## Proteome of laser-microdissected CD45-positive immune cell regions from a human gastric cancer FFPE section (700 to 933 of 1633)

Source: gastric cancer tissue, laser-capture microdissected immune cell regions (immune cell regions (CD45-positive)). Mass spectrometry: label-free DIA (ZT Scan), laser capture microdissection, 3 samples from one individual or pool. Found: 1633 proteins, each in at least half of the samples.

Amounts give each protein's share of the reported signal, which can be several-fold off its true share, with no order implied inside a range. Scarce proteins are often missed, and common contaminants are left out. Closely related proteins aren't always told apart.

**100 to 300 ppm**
Aflatoxin B1 aldehyde reductase member 2 (AKR7A2)
Arachidonate 5-lipoxygenase-activating protein (ALOX5AP)
AP-2 complex subunit beta (AP2B1)
Apolipoprotein A-IV (APOA4)
Rho guanine nucleotide exchange factor 2 (ARHGEF2)
Rho guanine nucleotide exchange factor 6 (ARHGEF6)
ADP-ribosylation factor-like protein 8B (ARL8B)
ATP synthase F(0) complex subunit g, mitochondrial (ATP5MG)
Complement C4-A (C4A)
Calpain small subunit 1 (CAPNS1)
Bifunctional coenzyme A synthase (COASY)
Collagen alpha-1(XV) chain (COL15A1)
Coatomer subunit gamma-1 (COPG1)
Complement receptor type 1 (CR1)
DNA damage-binding protein 1 (DDB1)
Protein DEK (DEK)
H/ACA ribonucleoprotein complex subunit DKC1 (DKC1)
Dipeptidyl peptidase 3 (DPP3)
Persulfide dioxygenase ETHE1, mitochondrial (ETHE1)
Phenylalanine--tRNA ligase beta subunit (FARSB)
Ketosamine-3-kinase (FN3KRP)
Transmembrane glycoprotein NMB (GPNMB)
Glutathione peroxidase 1 (GPX1)
Heterogeneous nuclear ribonucleoprotein H3 (HNRNPH3)
Isoleucine--tRNA ligase, cytoplasmic (IARS1)
Immunoglobulin kappa variable 4-1 (IGKV4-1)
KH domain-containing, RNA-binding, signal transduction-associated protein 1 (KHDRBS1)
LLGL scribble cell polarity complex component 2 (LLGL2)
Acyl-protein thioesterase 2 (LYPLA2)
Nicotinamide phosphoribosyltransferase (NAMPT)
Na(+)/H(+) exchange regulatory cofactor NHE-RF1 (NHERF1)
NSFL1 cofactor p47 (NSFL1C)
Protein PAXX (PAXX)
Prenylcysteine oxidase 1 (PCYOX1)
Programmed cell death protein 10 (PDCD10)
Phosphoglucomutase-1 (PGM1)
Membrane-associated progesterone receptor component 2 (PGRMC2)
Phostensin (PPP1R18)
Serine/threonine-protein phosphatase 2A catalytic subunit beta isoform (PPP2CB/PPP2CA)
Prosaposin (PSAP)
Ras-related protein Rab-10 (RAB10)
Ras-related protein Rab-14 (RAB14)
RNA-binding protein 14 (RBM14)
Large ribosomal subunit protein eL24 (RPL24)
Large ribosomal subunit protein eL28 (RPL28)
Small ribosomal subunit protein uS19 (RPS15)
Ribosome-binding protein 1 (RRBP1)
Serine--tRNA ligase, cytoplasmic (SARS1)
Splicing factor 3B subunit 1 (SF3B1)
Sorting nexin-2 (SNX2)
Sorting nexin-5 (SNX5)
Sulfide:quinone oxidoreductase, mitochondrial (SQOR)
Very-long-chain enoyl-CoA reductase (TECR)
Testin (TES)
Transmembrane 9 superfamily member 4 (TM9SF4)
Transmembrane emp24 domain-containing protein 9 (TMED9)
Thioredoxin-related transmembrane protein 1 (TMX1)
Torsin-1A-interacting protein 1 (TOR1AIP1)
Transcription intermediary factor 1-beta (TRIM28)
Twinfilin-2 (TWF2)
E3 UFM1-protein ligase 1 (UFL1)
Ubiquitin-fold modifier 1 (UFM1)

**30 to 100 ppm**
Medium-chain specific acyl-CoA dehydrogenase, mitochondrial (ACADM)
Apoptotic chromatin condensation inducer in the nucleus (ACIN1)
Adenylosuccinate lyase (ADSL)
Mitochondrial inner membrane m-AAA protease component AFG3L2 (AFG3L2)
Apoptosis-inducing factor 1, mitochondrial (AIFM1)
Aldo-keto reductase family 1 member C3 (AKR1C3)
Acidic leucine-rich nuclear phosphoprotein 32 family member B (ANP32B)
Coatomer subunit delta (ARCN1)
Rho GTPase-activating protein 1 (ARHGAP1)
Sarcoplasmic/endoplasmic reticulum calcium ATPase 3 (ATP2A3)
ATP synthase F(1) complex subunit delta, mitochondrial (ATP5F1D)
V-type proton ATPase subunit B, brain isoform (ATP6V1B2)
Apoptosis regulator BAX (BAX)
Bcl-2-associated transcription factor 1 (BCLAF1)
Biglycan (BGN)
Complement C1q subcomponent subunit B (C1QB)
Complement component C9 (C9)
Calcyclin-binding protein (CACYBP)
Calreticulin (CALR)
Calpain-2 catalytic subunit (CAPN2)
Caspase-1 (CASP1)
Galectin-10 (CLC)
Calponin-2 (CNN2)
Collagen alpha-1(IV) chain (COL4A1)
Collagen alpha-2(IV) chain (COL4A2)
Collagen alpha-1(V) chain (COL5A1)
Serine/threonine-protein phosphatase CPPED1 (CPPED1)
Cytochrome c1, heme protein, mitochondrial (CYC1)
Cytochrome c (CYCS)
Dynactin subunit 2 (DCTN2)
Putative hydrolase DDAH2 (DDAH2)
D-dopachrome decarboxylase (DDT)
Nucleolar RNA helicase 2 (DDX21)
ATP-dependent RNA helicase DDX3X (DDX3X)
Dehydrogenase/reductase SDR family member 7 (DHRS7)
Eukaryotic translation initiation factor 3 subunit B (EIF3B)
Eukaryotic translation initiation factor 3 subunit C-like protein (EIF3CL/EIF3C)
Eukaryotic translation initiation factor 3 subunit I (EIF3I)
Eukaryotic translation initiation factor 6 (EIF6)
Elongin-B (ELOB)
Emerin (EMD)
Echinoderm microtubule-associated protein-like 2 (EML2)
Echinoderm microtubule-associated protein-like 4 (EML4)
ENSEMBL:ENSBTAP00000018574
Extended synaptotagmin-1 (ESYT1)
Eukaryotic peptide chain release factor subunit 1 (ETF1)
Constitutive coactivator of PPAR-gamma-like protein 1 (FAM120A)
Fibulin-1 (FBLN1)
Fibrinogen alpha chain (FGA)
Fibrinogen gamma chain (FGG)
Peptidyl-prolyl cis-trans isomerase FKBP1A (FKBP1A)
Ferritin light chain (FTL)
Guanylate-binding protein 1 (GBP1)
GDP-L-fucose synthase (GFUS)
Glyoxalase domain-containing protein 4 (GLOD4)
Guanine nucleotide-binding protein G(I)/G(S)/G(T) subunit beta-1 (GNB1)
Glutathione peroxidase 3 (GPX3)
Glyoxylate reductase/hydroxypyruvate reductase (GRHPR)
Glutathione S-transferase kappa 1 (GSTK1)
Host cell factor 1 (HCFC1)
Vigilin (HDLBP)
Beta-hexosaminidase subunit beta (HEXB)
High mobility group protein HMG-I/HMG-Y (HMGA1)
Heterogeneous nuclear ribonucleoprotein A0 (HNRNPA0)
Heterogeneous nuclear ribonucleoprotein H2 (HNRNPH2)
Heterogeneous nuclear ribonucleoprotein U-like protein 2 (HNRNPUL2)
Serine protease HTRA1 (HTRA1)
Voltage-gated hydrogen channel 1 (HVCN1)
Hypoxia up-regulated protein 1 (HYOU1)
Isocitrate dehydrogenase [NADP] cytoplasmic (IDH1)
Immunoglobulin heavy variable 3-9 (IGHV3-9/IGHV3-43D)
Immunoglobulin kappa variable 2-28 (IGKV2-28/IGKV2D-28)
Immunoglobulin lambda variable 1-47 (IGLV1-47)
MICOS complex subunit MIC60 (IMMT)
Inter-alpha-trypsin inhibitor heavy chain H2 (ITIH2)
Isovaleryl-CoA dehydrogenase, mitochondrial (IVD)
Kininogen-1 (KNG1)
Lysosome-associated membrane glycoprotein 1 (LAMP1)
Lysosome-associated membrane glycoprotein 2 (LAMP2)
Neutrophil gelatinase-associated lipocalin (LCN2)
Protein ERGIC-53 (LMAN1)
Lysozyme C (LYZ)
Amine oxidase [flavin-containing] B (MAOB)
Microtubule-associated protein RP/EB family member 1 (MAPRE1)
S-adenosylmethionine synthase isoform type-2 (MAT2A)
Methionine adenosyltransferase 2 subunit beta (MAT2B)
Myeloid cell nuclear differentiation antigen (MNDA)
B-lymphocyte antigen CD20 (MS4A1)
Nucleosome assembly protein 1-like 1 (NAP1L1)
NADH-ubiquinone oxidoreductase 75 kDa subunit, mitochondrial (NDUFS1)
NADH dehydrogenase [ubiquinone] iron-sulfur protein 2, mitochondrial (NDUFS2)
NADH dehydrogenase [ubiquinone] flavoprotein 1, mitochondrial (NDUFV1)
Protein NipSnap homolog 1 (NIPSNAP1)
Puromycin-sensitive aminopeptidase (NPEPPS)
Cleavage and polyadenylation specificity factor subunit 5 (NUDT21)
Mimecan (OGN)
Bifunctional phosphoribosylaminoimidazole carboxylase/phosphoribosylaminoimidazole succinocarboxamide synthetase (PAICS)
Palladin (PALLD)
Phosphoenolpyruvate carboxykinase [GTP], mitochondrial (PCK2)
Programmed cell death protein 6 (PDCD6)
PDZ and LIM domain protein 5 (PDLIM5)
Phosphoglucomutase-like protein 5 (PGM5)
D-3-phosphoglycerate dehydrogenase (PHGDH)
Protein PML (PML)
NADPH--cytochrome P450 reductase (POR)
cAMP-dependent protein kinase catalytic subunit alpha (PRKACA)
cAMP-dependent protein kinase type I-alpha regulatory subunit (PRKAR1A)
Protein kinase C delta type (PRKCD)
Pre-mRNA-processing-splicing factor 8 (PRPF8)
26S proteasome regulatory subunit 4 (PSMC1)
26S proteasome regulatory subunit 6A (PSMC3)
26S proteasome regulatory subunit 8 (PSMC5)
Proteasome activator complex subunit 3 (PSME3)
Protein-tyrosine kinase 2-beta (PTK2B)
Q1RMK2
Ras-related protein Rab-21 (RAB21)
Ras-related protein Rab-2A (RAB2A)
Ras-related protein Rab-5C (RAB5C)
Ras-related protein Rab-8B (RAB8B)
Ras-related protein Ral-A (RALA/RALB)
RNA-binding protein Raly (RALY)
Arginine--tRNA ligase, cytoplasmic (RARS1)
RAS protein activator like-3 (RASAL3)
Regulator of chromosome condensation (RCC1)
E3 ubiquitin-protein ligase RNF213 (RNF213)
Replication protein A 14 kDa subunit (RPA3)
Large ribosomal subunit protein uL5 (RPL11)
Large ribosomal subunit protein uL11 (RPL12)
Large ribosomal subunit protein eL21 (RPL21)
Large ribosomal subunit protein eL36 (RPL36)
Large ribosomal subunit protein uL4 (RPL4)
Large ribosomal subunit protein uL18 (RPL5)
Large ribosomal subunit protein P2 (RPLP2)
Dolichyl-diphosphooligosaccharide--protein glycosyltransferase subunit 2 (RPN2)
Regulation of nuclear pre-mRNA domain-containing protein 1B (RPRD1B)
Small ribosomal subunit protein eS17 (RPS17)
Small ribosomal subunit protein eS21 (RPS21)
Small ribosomal subunit protein uS14 (RPS29)
Ribosomal protein S6 kinase alpha-3 (RPS6KA3)
Reticulon-4 (RTN4)
RuvB-like 1 (RUVBL1)
Succinate dehydrogenase [ubiquinone] flavoprotein subunit, mitochondrial (SDHA)
Protein transport protein Sec23A (SEC23A)
Protein transport protein Sec31A (SEC31A)
Septin-7 (SEPTIN7)
Serpin H1 (SERPINH1)
Sideroflexin-1 (SFXN1)
Mitochondrial 2-oxoglutarate/malate carrier protein (SLC25A11)
U5 small nuclear ribonucleoprotein 200 kDa helicase (SNRNP200)
Small nuclear ribonucleoprotein Sm D1 (SNRPD1)
Putative small nuclear ribonucleoprotein G-like protein 15 (SNRPGP15/SNRPG)
Sorting nexin-12 (SNX12)
Superoxide dismutase [Cu-Zn] (SOD1)
Proto-oncogene tyrosine-protein kinase Src (SRC)
Signal recognition particle 14 kDa protein (SRP14)
Translocon-associated protein subunit alpha (SSR1)
FACT complex subunit SSRP1 (SSRP1)
Hsc70-interacting protein (ST13/ST13P5)
Activated RNA polymerase II transcriptional coactivator p15 (SUB1)
Succinate--CoA ligase [GDP-forming] subunit beta, mitochondrial (SUCLG2)
Transgelin (TAGLN)
Metalloproteinase inhibitor 3 (TIMP3)
Thymosin beta-10 (TMSB10)
Thiol S-methyltransferase TMT1A (TMT1A)
Tropomyosin alpha-1 chain (TPM1)
Cytochrome b-c1 complex subunit 2, mitochondrial (UQCRC2)
Cytochrome b-c1 complex subunit Rieske, mitochondrial (UQCRFS1)
Vesicle-associated membrane protein 3 (VAMP3)
Valine--tRNA ligase (VARS1)
Tryptophan--tRNA ligase, cytoplasmic (WARS1)
14-3-3 protein gamma (YWHAG)
Transcriptional repressor protein YY1 (YY1/ZFP42)